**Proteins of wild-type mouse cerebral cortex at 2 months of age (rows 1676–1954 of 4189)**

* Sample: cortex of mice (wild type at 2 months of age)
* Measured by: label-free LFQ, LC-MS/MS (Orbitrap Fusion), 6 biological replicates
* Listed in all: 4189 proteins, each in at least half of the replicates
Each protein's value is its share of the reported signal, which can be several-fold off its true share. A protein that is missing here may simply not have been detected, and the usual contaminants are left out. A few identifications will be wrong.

| gene | name | amount (ppm) |
| --- | --- | --- |
| Snx3 | Sorting nexin-3 | 42 |
| Nomo1 | BOS complex subunit NOMO1 | 42 |
| Eif4g3 | Eukaryotic translation initiation factor 4 gamma 3 | 42 |
| Pdap1 | 28 kDa heat- and acid-stable phosphoprotein | 42 |
| Klc2 | Kinesin light chain | 42 |
| Tmed7 | Transmembrane emp24 domain-containing protein 7 | 42 |
| Tmod1 | Tropomodulin-1 | 42 |
| Arhgap32 | Rho GTPase-activating protein 32 | 42 |
| Ppp1r12a | Protein phosphatase 1 regulatory subunit 12A | 42 |
| Rnf14 | E3 ubiquitin-protein ligase RNF14 | 42 |
| Lcmt1 | Leucine carboxyl methyltransferase 1 | 42 |
| Rpl35 | Large ribosomal subunit protein uL29 | 41 |
| Vgf | Neurosecretory protein VGF | 41 |
| Gabbr2 | Gamma-aminobutyric acid type B receptor subunit 2 | 41 |
| Agfg1 | Arf-GAP domain and FG repeat-containing protein 1 | 41 |
| Cit | Citron Rho-interacting kinase | 41 |
| Aldh3a2 | Aldehyde dehydrogenase family 3 member A2 | 41 |
| Fau | Ubiquitin-like FUBI-ribosomal protein eS30 fusion protein | 41 |
| Ube2k | Ubiquitin-conjugating enzyme E2 K | 41 |
| Capza1 | F-actin-capping protein subunit alpha-1 | 41 |
| Snrpb/Snrpn | Small nuclear ribonucleoprotein-associated protein B | 41 |
| Pfdn2 | Prefoldin subunit 2 | 41 |
| Sumo3 | Small ubiquitin-related modifier 3 | 41 |
| Rabl6 | Rab-like protein 6 | 41 |
| U2af2 | Splicing factor U2AF 65 kDa subunit | 41 |
| Suclg2 | Succinate--CoA ligase [GDP-forming] subunit beta, mitochondrial | 41 |
| Ckap4 | Cytoskeleton-associated protein 4 | 41 |
| Abhd16a | Phosphatidylserine lipase ABHD16A | 40 |
| Scrn3 | Secernin-3 | 40 |
| Pip4k2c | Phosphatidylinositol 5-phosphate 4-kinase type-2 gamma | 40 |
| Cacng8 | Voltage-dependent calcium channel gamma-8 subunit | 40 |
| U2af1 | Splicing factor U2AF 35 kDa subunit | 40 |
| Tmem132b | Transmembrane protein 132B | 40 |
| Nampt | Nicotinamide phosphoribosyltransferase | 40 |
| Vps13c | Intermembrane lipid transfer protein VPS13C | 40 |
| Sec24c | SEC24 homolog C, COPII coat complex component | 40 |
| Nova2 | RNA-binding protein Nova-2 | 40 |
| Cntfr | Ciliary neurotrophic factor receptor subunit alpha | 40 |
| Tsfm | Elongation factor Ts, mitochondrial | 40 |
| Tpm4 | Tropomyosin alpha-4 chain | 40 |
| Rps15a | Small ribosomal subunit protein uS8 | 40 |
| Ubap2l | Ubiquitin-associated protein 2-like | 40 |
| Alyref2 | Aly/REF export factor 2 | 40 |
| Pfdn5 | Prefoldin subunit 5 | 40 |
| Timm8a1 | Mitochondrial import inner membrane translocase subunit Tim8 A | 40 |
| Tceal3 | Transcription elongation factor A protein-like 3 | 40 |
| Cracdl | Capping protein inhibiting regulator of actin like | 40 |
| Snrpd2 | Small nuclear ribonucleoprotein Sm D2 | 40 |
| Vps45 | Vacuolar protein sorting-associated protein 45 | 40 |
| Arhgap44 | Rho GTPase-activating protein 44 | 40 |
| Cyb5r1 | NADH-cytochrome b5 reductase 1 | 40 |
| Cbr3 | Carbonyl reductase [NADPH] 3 | 40 |
| Stk32c | Serine/threonine-protein kinase 32C | 39 |
| Lgals1 | Galectin-1 | 39 |
| Timm10 | Mitochondrial import inner membrane translocase subunit Tim10 | 39 |
| Sh3bgrl2 | SH3 domain-binding glutamic acid-rich-like protein 2 | 39 |
| Tmem30a | Cell cycle control protein 50A | 39 |
| Ergic1 | Endoplasmic reticulum-Golgi intermediate compartment protein 1 | 39 |
| Msn | Moesin | 39 |
| Cox7c | Cytochrome c oxidase subunit 7C, mitochondrial | 39 |
| Pak2 | Serine/threonine-protein kinase PAK 2 | 39 |
| Asah1 | Acid ceramidase | 39 |
| Dbt | Lipoamide acyltransferase component of branched-chain alpha-keto acid dehydrogenase complex, mitochondrial | 39 |
| Alad | Delta-aminolevulinic acid dehydratase | 39 |
| Dnajb4 | DnaJ homolog subfamily B member 4 | 39 |
| Cyth2 | Cytohesin-2 | 39 |
| Stx7 | Syntaxin-7 | 39 |
| Gatd1 | Glutamine amidotransferase-like class 1 domain-containing protein 1 | 39 |
| Abcb1a | ATP-dependent translocase ABCB1 | 39 |
| Gnpda1 | Glucosamine-6-phosphate deaminase 1 | 39 |
| Tnik | Traf2 and NCK-interacting protein kinase | 39 |
| Rab6b | Ras-related protein Rab-6B | 39 |
| Exoc5 | Exocyst complex component 5 | 39 |
| Mprip | Myosin phosphatase Rho-interacting protein | 38 |
| Mccc2 | Methylcrotonoyl-CoA carboxylase beta chain, mitochondrial | 38 |
| Thnsl1 | Threonine synthase-like 1 | 38 |
| Rps26 | Small ribosomal subunit protein eS26 | 38 |
| Mmut | Methylmalonyl-CoA mutase, mitochondrial | 38 |
| Rps15 | Small ribosomal subunit protein uS19 | 38 |
| Blvrb | Flavin reductase (NADPH) | 38 |
| Gsto1 | Glutathione S-transferase omega-1 | 38 |
| Ank1 | Ankyrin-1 | 38 |
| Hapln4 | Hyaluronan and proteoglycan link protein 4 | 38 |
| Ppp1r21 | Protein phosphatase 1 regulatory subunit 21 | 38 |
| Pmm1 | Phosphomannomutase 1 | 38 |
| Ccny | Cyclin-Y | 38 |
| Snph | Syntaphilin | 38 |
| Ktn1 | Kinectin | 38 |
| Cmas | N-acylneuraminate cytidylyltransferase | 38 |
| Pfas | Phosphoribosylformylglycinamidine synthase | 38 |
| Eif3k | Eukaryotic translation initiation factor 3 subunit K | 37 |
| Rbm14 | RNA-binding protein 14 | 37 |
| Usp15 | Ubiquitin carboxyl-terminal hydrolase 15 | 37 |
| Atp6ap1 | V-type proton ATPase subunit S1 | 37 |
| Rap1b | Ras-related protein Rap-1b | 37 |
| Slc27a4 | Long-chain fatty acid transport protein 4 | 37 |
| Plaa | Phospholipase A-2-activating protein | 37 |
| Apmap | Adipocyte plasma membrane-associated protein | 37 |
| Arfgef2 | Brefeldin A-inhibited guanine nucleotide-exchange protein 2 | 37 |
| Nln | Neurolysin, mitochondrial | 37 |
| Uqcr10 | Cytochrome b-c1 complex subunit 9 | 37 |
| Rpl35a | Large ribosomal subunit protein eL33 | 37 |
| Eftud2 | 116 kDa U5 small nuclear ribonucleoprotein component | 37 |
| Abcd3 | ATP-binding cassette sub-family D member 3 | 36 |
| Ndufa3 | NADH dehydrogenase [ubiquinone] 1 alpha subcomplex subunit 3 | 36 |
| Arcn1 | Coatomer subunit delta | 36 |
| Mpc1 | Mitochondrial pyruvate carrier 1 | 36 |
| Rbp1 | Retinol-binding protein 1 | 36 |
| Chl1 | Neural cell adhesion molecule L1-like protein | 36 |
| Sorbs1 | Sorbin and SH3 domain-containing protein 1 | 36 |
| Epn2 | Epsin-2 | 36 |
| Hint3 | Adenosine 5'-monophosphoramidase HINT3 | 36 |
| Ipo9 | Importin-9 | 36 |
| Ndufb6 | NADH dehydrogenase [ubiquinone] 1 beta subcomplex subunit 6 | 36 |
| Tbc1d10b | TBC1 domain family member 10B | 36 |
| Rab5b | Ras-related protein Rab-5B | 36 |
| Capn5 | Calpain-5 | 36 |
| Tomm34 | Mitochondrial import receptor subunit TOM34 | 36 |
| Slc44a1 | Choline transporter-like protein 1 | 36 |
| M6pr | Cation-dependent mannose-6-phosphate receptor | 36 |
| Nit2 | Omega-amidase NIT2 | 36 |
| Cpne4 | Copine-4 | 36 |
| Clvs1 | Clavesin-1 | 35 |
| Eri3 | ERI1 exoribonuclease 3 | 35 |
| Arfip2 | Arfaptin-2 | 35 |
| Eipr1 | EARP and GARP complex-interacting protein 1 | 35 |
| Prxl2a | Peroxiredoxin-like 2A | 35 |
| Tiprl | TIP41-like protein | 35 |
| Cat | Catalase | 35 |
| Nipsnap3b | Protein NipSnap homolog 3B | 35 |
| Slc1a4 | Neutral amino acid transporter A | 35 |
| Tmx3 | Protein disulfide-isomerase TMX3 | 35 |
| Nectin1 | Nectin-1 | 35 |
| Tfrc | Transferrin receptor protein 1 | 35 |
| Fam114a2 | Protein FAM114A2 | 35 |
| Vps53 | Vacuolar protein sorting-associated protein 53 homolog | 35 |
| Pdp1 | [Pyruvate dehydrogenase [acetyl-transferring]]-phosphatase 1, mitochondrial | 35 |
| Clasp1 | CLIP-associating protein 1 | 35 |
| Nans | N-acetylneuraminate-9-phosphate synthase | 35 |
| Dnah2 | Dynein axonemal heavy chain 2 | 35 |
| Cpne1 | Copine-1 | 35 |
| Dock3 | Dedicator of cytokinesis protein 3 | 35 |
| Mtmr1 | Phosphatidylinositol-3-phosphate phosphatase MTMR1 | 34 |
| Rabep1 | Rab GTPase-binding effector protein 1 | 34 |
| Paip1 | Polyadenylate-binding protein-interacting protein 1 | 34 |
| Mtarc2 | Mitochondrial amidoxime reducing component 2 | 34 |
| Ppif | Peptidyl-prolyl cis-trans isomerase F, mitochondrial | 34 |
| Ptma | Prothymosin alpha | 34 |
| Timm50 | Mitochondrial import inner membrane translocase subunit TIM50 | 34 |
| Mpp1 | 55 kDa erythrocyte membrane protein | 34 |
| Slc38a3 | Sodium-coupled neutral amino acid transporter 3 | 34 |
| Hook3 | Protein Hook homolog 3 | 34 |
| Nedd4l | E3 ubiquitin-protein ligase NEDD4-like | 34 |
| Slc24a2 | Sodium/potassium/calcium exchanger 2 | 34 |
| Strn3 | Striatin-3 | 34 |
| Isyna1 | Inositol-3-phosphate synthase 1 | 34 |
| Prrt3 | Proline-rich transmembrane protein 3 | 34 |
| Cacnb1 | Voltage-dependent L-type calcium channel subunit beta-1 | 34 |
| Ppfia2 | Liprin-alpha-2 | 34 |
| Sf3b1 | Splicing factor 3B subunit 1 | 34 |
| Rpl37a | Large ribosomal subunit protein eL43 | 34 |
| Srgap2 | SLIT-ROBO Rho GTPase-activating protein 2 | 34 |
| Stk24 | Serine/threonine-protein kinase 24 | 34 |
| Srpk2 | SRSF protein kinase 2 | 33 |
| Cars1 | Cysteine--tRNA ligase, cytoplasmic | 33 |
| Wasf3 | Actin-binding protein WASF3 | 33 |
| Padi2 | Protein-arginine deiminase type-2 | 33 |
| Myh11 | Myosin-11 | 33 |
| Wdfy1 | WD repeat and FYVE domain-containing protein 1 | 33 |
| Pycr3 | Pyrroline-5-carboxylate reductase 3 | 33 |
| Crkl | Crk-like protein | 33 |
| Hsd17b11 | Estradiol 17-beta-dehydrogenase 11 | 33 |
| Nmral1 | NmrA-like family domain-containing protein 1 | 33 |
| Rnmt | mRNA cap guanine-N(7) methyltransferase | 33 |
| Fam98b | Protein FAM98B | 33 |
| Brsk2 | Serine/threonine-protein kinase BRSK2 | 33 |
| Taok1 | Serine/threonine-protein kinase TAO1 | 33 |
| Psmd9 | 26S proteasome non-ATPase regulatory subunit 9 | 33 |
| Ociad1 | OCIA domain-containing protein 1 | 33 |
| Tsr2 | Pre-rRNA-processing protein TSR2 homolog | 33 |
| Trappc3 | Trafficking protein particle complex subunit 3 | 33 |
| Wdr44 | WD repeat-containing protein 44 | 32 |
| Ptgr2 | Prostaglandin reductase 2 | 32 |
| Sh3gl3 | Endophilin-A3 | 32 |
| Gmpr | GMP reductase 1 | 32 |
| Ggct | Gamma-glutamylcyclotransferase | 32 |
| Arhgap26 | Rho GTPase-activating protein 26 | 32 |
| Pef1 | Peflin | 32 |
| Rgs7bp | Regulator of G-protein signaling 7-binding protein | 32 |
| Mtdh | Protein LYRIC | 32 |
| Eif4e | Eukaryotic translation initiation factor 4E | 32 |
| Bcl2l13 | Bcl-2-like protein 13 | 32 |
| Eml2 | Echinoderm microtubule-associated protein-like 2 | 32 |
| Gpr37l1 | G-protein coupled receptor 37-like 1 | 32 |
| Vps52 | Vacuolar protein sorting-associated protein 52 homolog | 32 |
| Slc39a10 | Zinc transporter ZIP10 | 32 |
| Fahd1 | Oxaloacetate tautomerase FAHD1, mitochondrial | 32 |
| Lgi3 | Leucine-rich repeat LGI family member 3 | 32 |
| Mlst8 | Target of rapamycin complex subunit LST8 | 32 |
| Wfs1 | Wolframin | 32 |
| Mtnd1 | NADH-ubiquinone oxidoreductase chain 1 | 32 |
| Mug1 | Murinoglobulin-1 | 32 |
| Sort1 | Sortilin | 32 |
| Sec23ip | SEC23-interacting protein | 32 |
| Ttr | Transthyretin | 32 |
| Eif3i | Eukaryotic translation initiation factor 3 subunit I | 31 |
| Ube2v2 | Ubiquitin-conjugating enzyme E2 variant 2 | 31 |
| Tsnax | Translin-associated protein X | 31 |
| Acsl3 | Fatty acid CoA ligase Acsl3 | 31 |
| Ssbp1 | Single-stranded DNA-binding protein, mitochondrial | 31 |
| Prmt8 | Protein arginine N-methyltransferase 8 | 31 |
| Hspg2 | Basement membrane-specific heparan sulfate proteoglycan core protein | 31 |
| Smap2 | Stromal membrane-associated protein 2 | 31 |
| Abhd6 | Monoacylglycerol lipase ABHD6 | 31 |
| Nedd4 | E3 ubiquitin-protein ligase NEDD4 | 31 |
| Xirp2 | Xin actin-binding repeat-containing protein 2 | 31 |
| Cryl1 | Lambda-crystallin homolog | 31 |
| Exoc2 | Exocyst complex component 2 | 31 |
| Atl2 | Atlastin-2 | 31 |
| Slc25a18 | Mitochondrial glutamate carrier 2 | 31 |
| Ephx1 | Epoxide hydrolase 1 | 31 |
| Mtfr1l | Mitochondrial fission regulator 1-like | 31 |
| Atg7 | Ubiquitin-like modifier-activating enzyme ATG7 | 31 |
| Uba6 | Ubiquitin-like modifier-activating enzyme 6 | 31 |
| Cmpk2 | UMP-CMP kinase 2, mitochondrial | 31 |
| Rbfox2 | RNA binding protein fox-1 homolog 2 | 31 |
| Cacnb4 | Voltage-dependent L-type calcium channel subunit beta-4 | 31 |
| Bcas3 | BCAS3 microtubule associated cell migration factor | 31 |
| Ciapin1 | Anamorsin | 31 |
| D430041D05Rik | RIKEN cDNA D430041D05 gene | 31 |
| Llgl1 | Lethal(2) giant larvae protein homolog 1 | 31 |
| C1qb | Complement C1q subcomponent subunit B | 30 |
| Ide | Insulin-degrading enzyme | 30 |
| Pdcd10 | Programmed cell death protein 10 | 30 |
| Itgav | Integrin alpha-V | 30 |
| Myo1b | Unconventional myosin-Ib | 30 |
| Etf1 | Eukaryotic peptide chain release factor subunit 1 | 30 |
| Btbd8 | BTB/POZ domain-containing protein 8 | 30 |
| Dgkh | Diacylglycerol kinase eta | 30 |
| Eif3h | Eukaryotic translation initiation factor 3 subunit H | 30 |
| Safb | Scaffold attachment factor B1 | 30 |
| Rgs14 | Regulator of G-protein signaling 14 | 30 |
| Rab12 | Ras-related protein Rab-12 | 30 |
| Tfam | Transcription factor A, mitochondrial | 30 |
| Txn2 | Thioredoxin, mitochondrial | 30 |
| Pnpo | Pyridoxine-5'-phosphate oxidase | 30 |
| Rabgap1 | Rab GTPase-activating protein 1 | 30 |
| Frrs1l | DOMON domain-containing protein FRRS1L | 30 |
| Pycr2 | Pyrroline-5-carboxylate reductase 2 | 30 |
| Ufm1 | Ubiquitin-fold modifier 1 | 30 |
| Rangap1 | Ran GTPase-activating protein 1 | 29 |
| Mecr | Enoyl-[acyl-carrier-protein] reductase, mitochondrial | 29 |
| Uchl5 | Ubiquitin carboxyl-terminal hydrolase isozyme L5 | 29 |
| Hsdl1 | Inactive hydroxysteroid dehydrogenase-like protein 1 | 29 |
| Ncln | BOS complex subunit NCLN | 29 |
| Txndc17 | Thioredoxin domain-containing protein 17 | 29 |
| Abcb7 | Iron-sulfur clusters transporter ABCB7, mitochondrial | 29 |
| Exoc3 | Exocyst complex component 3 | 29 |
| Grcc10 | Protein C10 | 29 |
| Wipi2 | WD repeat domain phosphoinositide-interacting protein 2 | 29 |
| Armc6 | Armadillo repeat-containing protein 6 | 29 |
| Akr1b10 | aldose reductase | 29 |
| Copg2 | Coatomer subunit gamma-2 | 29 |
| Ptprn2 | Receptor-type tyrosine-protein phosphatase N2 | 29 |
| Map7d1 | MAP7 domain-containing protein 1 | 29 |
| Guk1 | Guanylate kinase | 29 |
| Prpsap1 | Phosphoribosyl pyrophosphate synthase-associated protein 1 | 29 |
| Acad8 | Isobutyryl-CoA dehydrogenase, mitochondrial | 29 |
| Sez6l2 | Seizure 6-like protein 2 | 29 |
| Fubp1 | Far upstream element-binding protein 1 | 29 |
| Shisa7 | Protein shisa-7 | 29 |
| Tspan7 | Tetraspanin-7 | 29 |
| Mical3 | [F-actin]-monooxygenase MICAL3 | 29 |
| Arl6ip1 | ADP-ribosylation factor-like protein 6-interacting protein 1 | 29 |
| Cacna2d2 | Voltage-dependent calcium channel subunit alpha-2/delta-2 | 29 |
| Dcps | m7GpppX diphosphatase | 29 |
| Snx6 | Sorting nexin-6 | 29 |
| Braf | Serine/threonine-protein kinase B-raf | 28 |
| Cep170b | Centrosomal protein of 170 kDa protein B | 28 |